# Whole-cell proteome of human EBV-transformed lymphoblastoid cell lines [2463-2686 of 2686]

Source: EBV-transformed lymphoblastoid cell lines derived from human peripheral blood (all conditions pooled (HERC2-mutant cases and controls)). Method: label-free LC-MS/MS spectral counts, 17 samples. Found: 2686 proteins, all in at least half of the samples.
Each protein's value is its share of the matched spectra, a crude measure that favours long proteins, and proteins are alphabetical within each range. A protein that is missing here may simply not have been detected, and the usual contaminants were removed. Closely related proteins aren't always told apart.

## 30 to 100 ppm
- BRISC complex subunit Abraxas 2 (ABRAXAS2) [Q15018]
- Short-chain specific acyl-CoA dehydrogenase, mitochondrial (ACADS) [P16219]
- Short/branched chain specific acyl-CoA dehydrogenase, mitochondrial (ACADSB) [P45954]
- Long-chain-fatty-acid--CoA ligase 5 (ACSL5) [Q9ULC5]
- Alpha-actinin-1 (ACTN1) [P12814]
- ADP-dependent glucokinase (ADPGK) [Q9BRR6]
- Delta-1-pyrroline-5-carboxylate dehydrogenase, mitochondrial (ALDH4A1) [P30038]
- AP-1 complex subunit sigma-1A (AP1S1) [P61966]
- AP-3 complex subunit sigma-1 (AP3S1) [Q92572]
- Methylthioribulose-1-phosphate dehydratase (APIP) [Q96GX9]
- Apolipoprotein L3 (APOL3) [O95236]
- ADP-ribosylation factor-like protein 6-interacting protein 1 (ARL6IP1) [Q15041]
- Damage-control phosphatase ARMT1 (ARMT1) [Q9H993]
- Activating signal cointegrator 1 complex subunit 2 (ASCC2) [Q9H1I8]
- ATP synthase F(1) complex subunit epsilon, mitochondrial (ATP5F1E/ATP5F1EP2) [P56381]
- V-type proton ATPase subunit C 1 (ATP6V1C1) [P21283]
- V-type proton ATPase subunit D (ATP6V1D) [Q9Y5K8]
- Ataxin-2 (ATXN2) [Q99700]
- Beta-1,4-galactosyltransferase 1 (B4GALT1) [P15291]
- Bcl-2 homologous antagonist/killer (BAK1) [Q16611]
- Branched-chain alpha-ketoacid dehydrogenase kinase (BCKDK) [O14874]
- Myc box-dependent-interacting protein 1 (BIN1) [O00499]
- B-cell linker protein (BLNK) [Q8WV28]
- TATA-binding protein-associated factor 172 (BTAF1) [O14981]
- Uncharacterized protein C11orf98 (C11orf98) [E9PRG8]
- Carbonic anhydrase 2 (CA2) [P00918]
- Caspase activity and apoptosis inhibitor 1 (CAAP1) [Q9H8G2]
- Calcium/calmodulin-dependent protein kinase type IV (CAMK4) [Q16566]
- Calcium-regulated heat-stable protein 1 (CARHSP1) [Q9Y2V2]
- Caspase-1 (CASP1) [P29466]
- Core-binding factor subunit beta (CBFB) [Q13951]
- Coiled-coil domain-containing protein 12 (CCDC12) [Q8WUD4]
- Coiled-coil domain-containing protein 25 (CCDC25) [Q86WR0]
- CLIP-associating protein 1 (CLASP1) [Q7Z460]
- Putative lipid scramblase CLPTM1 (CLPTM1) [O96005]
- N-acylneuraminate cytidylyltransferase (CMAS) [Q8NFW8]
- CCR4-NOT transcription complex subunit 10 (CNOT10) [Q9H9A5]
- Cytochrome c oxidase assembly factor 3 homolog, mitochondrial (COA3) [Q9Y2R0]
- Coilin (COIL) [P38432]
- Protein CUSTOS (CUSTOS) [Q96C57]
- Spliceosome-associated protein CWC15 homolog (CWC15) [Q9P013]
- DENN domain-containing protein 2D (DENND2D) [Q9H6A0]
- Delta(24)-sterol reductase (DHCR24) [Q15392]
- Cytoplasmic dynein 1 light intermediate chain 2 (DYNC1LI2) [O43237]
- Interleukin-27 subunit beta (EBI3) [Q14213]
- Very long chain fatty acid elongase 1 (ELOVL1) [Q9BW60]
- Echinoderm microtubule-associated protein-like 2 (EML2) [O95834]
- Protein EVI2B (EVI2B) [P34910]
- Exocyst complex component 4 (EXOC4) [Q96A65]
- Exosome complex component 10 (EXOSC10) [Q01780]
- Coagulation factor VIII (F8) [P00451]
- FAS-associated death domain protein (FADD) [Q13158]
- Ferrochelatase, mitochondrial (FECH) [P22830]
- Transcriptional repressor p66-alpha (GATAD2A) [Q86YP4]
- Glutaredoxin-related protein 5, mitochondrial (GLRX5) [Q86SX6]
- Guanine nucleotide-binding protein-like 1 (GNL1) [P36915]
- Dihydroxyacetone phosphate acyltransferase (GNPAT) [O15228]
- Glucosamine-6-phosphate deaminase 1 (GNPDA1) [P46926]
- Integral membrane protein GPR180 (GPR180) [Q86V85]
- G-protein-signaling modulator 3 (GPSM3) [Q9Y4H4]
- GRIP1-associated protein 1 (GRIPAP1) [Q4V328]
- Transcription initiation factor IIE subunit beta (GTF2E2) [P29084]
- General transcription factor IIF subunit 2 (GTF2F2) [P13984]
- Histone H2B type 1-N (H2BC15) [Q99877]
- Factor VII-activating protease (HABP2) [Q14520]
- Very-long-chain (3R)-3-hydroxyacyl-CoA dehydratase 3 (HACD3) [Q9P035]
- Hydroxyacylglutathione hydrolase, mitochondrial (HAGH) [Q16775]
- 5'-deoxynucleotidase HDDC2 (HDDC2) [Q7Z4H3]
- Probable E3 ubiquitin-protein ligase HERC1 (HERC1) [Q15751]
- HLA class II histocompatibility antigen, DP beta 1 chain (HLA-DPB1) [P04440]
- Hydroxymethylglutaryl-CoA synthase, cytoplasmic (HMGCS1) [Q01581]
- Heme oxygenase 1 (HMOX1) [P09601]
- Hippocalcin-like protein 1 (HPCAL1) [P37235]
- Heparan sulfate 2-O-sulfotransferase 1 (HS2ST1) [Q7LGA3]
- 17S U2 SnRNP complex component HTATSF1 (HTATSF1) [O43719]
- Serine protease HTRA2, mitochondrial (HTRA2) [O43464]
- Immediate early response 3-interacting protein 1 (IER3IP1) [Q9Y5U9]
- Importin-8 (IPO8) [O15397]
- Interferon regulatory factor 8 (IRF8) [Q02556]
- KRR1 small subunit processome component homolog (KRR1) [Q13601]
- Ragulator complex protein LAMTOR3 (LAMTOR3) [Q9UHA4]
- Lipid droplet-associated hydrolase (LDAH) [Q9H6V9]
- Galectin-3 (LGALS3) [P17931]
- DNA ligase 3 (LIG3) [P49916]
- Leucine-rich repeat-containing protein 40 (LRRC40) [Q9H9A6]
- Protein LSM14 homolog A (LSM14A) [Q8ND56]
- Lanosterol synthase (LSS) [P48449]
- Protein LTV1 homolog (LTV1) [Q96GA3]
- Latexin (LXN) [Q9BS40]
- Tyrosine-protein kinase Lyn (LYN) [P07948]
- Melanoma-associated antigen D2 (MAGED2) [Q9UNF1]
- Alpha-mannosidase 2 (MAN2A1) [Q16706]
- Alpha-mannosidase 2C1 (MAN2C1) [Q9NTJ4]
- N(6)-adenosine-methyltransferase catalytic subunit METTL3 (METTL3) [Q86U44]
- Microfibrillar-associated protein 1 (MFAP1) [P55081]
- Methylated-DNA--protein-cysteine methyltransferase (MGMT) [P16455]
- Glutathione S-transferase 3, mitochondrial (MGST3) [O14880]
- Mitotic deacetylase-associated SANT domain protein (MIDEAS) [Q6PJG2]
- Large ribosomal subunit protein bL17m (MRPL17) [Q9NRX2]
- Large ribosomal subunit protein mL50 (MRPL50) [Q8N5N7]
- Large ribosomal subunit protein mL54 (MRPL54) [Q6P161]
- Small ribosomal subunit protein bS1m (MRPS28) [Q9Y2Q9]
- Large ribosomal subunit protein mL65 (MRPS30) [Q9NP92]
- RNA-binding protein Musashi homolog 2 (MSI2) [Q96DH6]
- NADH-ubiquinone oxidoreductase chain 2 (MT-ND2) [P03891]
- Unconventional myosin-IXb (MYO9B) [Q13459]
- Nuclear distribution protein nudE homolog 1 (NDE1) [Q9NXR1]
- NADH dehydrogenase [ubiquinone] 1 beta subcomplex subunit 3 (NDUFB3) [O43676]
- Negative elongation factor E (NELFE) [P18615]
- Nuclear transcription factor Y subunit alpha (NFYA) [P23511]
- Neurolysin, mitochondrial (NLN) [Q9BYT8]
- Nucleolar MIF4G domain-containing protein 1 (NOM1) [Q5C9Z4]
- Nucleoporin NUP188 (NUP188) [Q5SRE5]
- Nucleoporin Nup43 (NUP43) [Q8NFH3]
- Nucleolar and spindle-associated protein 1 (NUSAP1) [Q9BXS6]
- ADP-ribose glycohydrolase OARD1 (OARD1) [Q9Y530]
- Oxysterol-binding protein-related protein 11 (OSBPL11) [Q9BXB4]
- Ubiquitin thioesterase otulin (OTULIN) [Q96BN8]
- Platelet-activating factor acetylhydrolase IB subunit alpha1 (PAFAH1B3) [Q15102]
- Polyadenylate-binding protein-interacting protein 2 (PAIP2) [Q9BPZ3]
- Protein PAT1 homolog 1 (PATL1) [Q86TB9]
- PRKC apoptosis WT1 regulator protein (PAWR) [Q96IZ0]
- Propionyl-CoA carboxylase beta chain, mitochondrial (PCCB) [P05166]
- Phosphorylated adapter RNA export protein (PHAX) [Q9H814]
- Phosphatidylinositol 4,5-bisphosphate 3-kinase catalytic subunit delta isoform (PIK3CD) [O00329]
- Phosphatidylinositol 3-kinase regulatory subunit alpha (PIK3R1) [P27986]
- Plasminogen receptor (KT) (PLGRKT) [Q9HBL7]
- DNA polymerase delta subunit 2 (POLD2) [P49005]
- DNA polymerase delta subunit 3 (POLD3) [Q15054]
- Polymerase delta-interacting protein 2 (POLDIP2) [Q9Y2S7]
- POU domain, class 2, transcription factor 1 (POU2F1) [P14859]
- Peptidyl-prolyl cis-trans isomerase-like 4 (PPIL4) [Q8WUA2]
- Serine/threonine-protein phosphatase 1 regulatory subunit 10 (PPP1R10) [Q96QC0]
- Protein phosphatase 1 regulatory subunit 21 (PPP1R21) [Q6ZMI0]
- Nuclear inhibitor of protein phosphatase 1 (PPP1R8) [Q12972]
- Serine/threonine-protein phosphatase 2A 56 kDa regulatory subunit alpha isoform (PPP2R5A) [Q15172]
- Serine/threonine-protein phosphatase 4 regulatory subunit 2 (PPP4R2) [Q9NY27]
- Serine/threonine-protein phosphatase 4 regulatory subunit 3A (PPP4R3A) [Q6IN85]
- DNA primase small subunit (PRIM1) [P49642]
- Mitochondrial ribonuclease P catalytic subunit (PRORP) [O15091]
- Proteasome subunit beta type-5 (PSMB5) [P28074]
- Nicotinate-nucleotide pyrophosphorylase [carboxylating] (QPRT) [Q15274]
- Ras-related protein Rab-2B (RAB2B) [Q8WUD1]
- Rab GTPase-activating protein 1 (RABGAP1) [Q9Y3P9]
- Transcription factor p65 (RELA) [Q04206]
- Telomere-associated protein RIF1 (RIF1) [Q5UIP0]
- Ribonuclease H2 subunit B (RNASEH2B) [Q5TBB1]
- Rho-associated protein kinase 1 (ROCK1) [Q13464]
- RNA polymerase-associated protein RTF1 homolog (RTF1) [Q92541]
- Protein SAAL1 (SAAL1) [Q96ER3]
- Phosphatidylinositol-3-phosphatase SAC1 (SACM1L) [Q9NTJ5]
- Scavenger receptor class B member 1 (SCARB1) [Q8WTV0]
- Protein SCO2 homolog, mitochondrial (SCO2) [O43819]
- Syntenin-1 (SDCBP) [O00560]
- Splicing regulator SDE2 (SDE2) [Q6IQ49]
- SH3 domain-binding protein 1 (SH3BP1) [Q9Y3L3]
- Endophilin-B2 (SH3GLB2) [Q9NR46]
- Serine hydroxymethyltransferase, cytosolic (SHMT1) [P34896]
- Monocarboxylate transporter 4 (SLC16A3) [O15427]
- Mitochondrial glutamate carrier 1 (SLC25A22) [Q9H936]
- Kanadaptin (SLC4A1AP) [Q9BWU0]
- SNARE-associated protein Snapin (SNAPIN) [O95295]
- U4/U6.U5 small nuclear ribonucleoprotein 27 kDa protein (SNRNP27) [Q8WVK2]
- Nuclear body protein SP140-like protein (SP140L) [Q9H930]
- Spermatogenesis-associated serine-rich protein 2 (SPATS2) [Q86XZ4]
- 28S rRNA (uridine-N(3))-methyltransferase (SPOUT1) [Q5T280]
- Serine/arginine-rich splicing factor 5 (SRSF5) [Q13243]
- Syntaxin-4 (STX4) [Q12846]
- ATP-dependent RNA helicase SUPV3L1, mitochondrial (SUPV3L1) [Q8IYB8]
- Tubulin-specific chaperone D (TBCD) [Q9BTW9]
- Transcription elongation factor A protein-like 4 (TCEAL4) [Q96EI5]
- Telomere length regulation protein TEL2 homolog (TELO2) [Q9Y4R8]
- Testis-expressed protein 264 (TEX264) [Q9Y6I9]
- Complex I assembly factor TIMMDC1, mitochondrial (TIMMDC1) [Q9NPL8]
- Mitochondrial import receptor subunit TOM20 homolog (TOMM20) [Q15388]
- Trafficking protein particle complex subunit 5 (TRAPPC5) [Q8IUR0]
- Translin-associated protein X (TSNAX) [Q99598]
- Tubulin beta-2B chain (TUBB2B) [Q9BVA1]
- Thioredoxin reductase 2, mitochondrial (TXNRD2) [Q9NNW7]
- Ubiquitin-protein ligase E3A (UBE3A) [Q05086]
- Ubiquitin domain-containing protein UBFD1 (UBFD1) [O14562]
- Regulator of nonsense transcripts 3B (UPF3B) [Q9BZI7]
- Vesicle-associated membrane protein 3 (VAMP3) [Q15836]
- Vacuolar protein sorting-associated protein 28 homolog (VPS28) [Q9UK41]
- Vacuolar protein sorting-associated protein 51 homolog (VPS51) [Q9UID3]
- WW domain-containing adapter protein with coiled-coil (WAC) [Q9BTA9]
- WD repeat-containing protein 26 (WDR26) [Q9H7D7]
- pre-mRNA 3' end processing protein WDR33 (WDR33) [Q9C0J8]
- tRNA (guanine-N(7)-)-methyltransferase non-catalytic subunit WDR4 (WDR4) [P57081]
- WD repeat-containing protein 46 (WDR46) [O15213]
- WD repeat-containing protein 74 (WDR74) [Q6RFH5]
- WD repeat-containing protein 91 (WDR91) [A4D1P6]
- WD repeat domain phosphoinositide-interacting protein 2 (WIPI2) [Q9Y4P8]
- ATP-dependent zinc metalloprotease YME1L1 (YME1L1) [Q96TA2]
- YTH domain-containing family protein 3 (YTHDF3) [Q7Z739]
- Zinc finger CCCH domain-containing protein 13 (ZC3H13) [Q5T200]
- Cytoplasmic 60S subunit biogenesis factor ZNF622 (ZNF622) [Q969S3]

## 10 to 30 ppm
- AMP deaminase 2 (AMPD2) [Q01433]
- Sarcoplasmic/endoplasmic reticulum calcium ATPase 3 (ATP2A3) [Q93084]
- Chondroitin sulfate synthase 2 (CHPF) [Q8IZ52]
- Cytochrome c oxidase subunit 5B, mitochondrial (COX5B) [P10606]
- Engulfment and cell motility protein 2 (ELMO2) [Q96JJ3]
- Transcription factor ETV6 (ETV6) [P41212]
- N-acetylgalactosaminyltransferase 7 (GALNT7) [Q86SF2]
- Grancalcin (GCA) [P28676]
- Gem-associated protein 4 (GEMIN4) [P57678]
- ARF GTPase-activating protein GIT1 (GIT1) [Q9Y2X7]
- Guanine nucleotide-binding protein G(I)/G(S)/G(O) subunit gamma-5 (GNG5) [P63218]
- Mitotic spindle assembly checkpoint protein MAD2A (MAD2L1) [Q13257]
- DNA-3-methyladenine glycosylase (MPG) [P29372]
- E3 ubiquitin-protein ligase MYCBP2 (MYCBP2) [O75592]
- Nuclear receptor-binding factor 2 (NRBF2) [Q96F24]
- Protein PALS2 (PALS2) [Q9NZW5]
- Pre-mRNA cleavage complex 2 protein Pcf11 (PCF11) [O94913]
- Glycerol-3-phosphate phosphatase (PGP) [A6NDG6]
- Rab11 family-interacting protein 1 (RAB11FIP1) [Q6WKZ4]
- Ras GTPase-activating protein 1 (RASA1) [P20936]
- Sperm-associated antigen 5 (SPAG5) [Q96R06]
- Signal peptidase complex subunit 1 (SPCS1) [Q9Y6A9]
- Serine/arginine-rich splicing factor 6 (SRSF6) [Q13247]
- Nesprin-1 (SYNE1) [Q8NF91]
- Pre-rRNA-processing protein TSR2 homolog (TSR2) [Q969E8]
- Vacuolar protein sorting-associated protein 18 homolog (VPS18) [Q9P253]
- YTH domain-containing protein 1 (YTHDC1) [Q96MU7]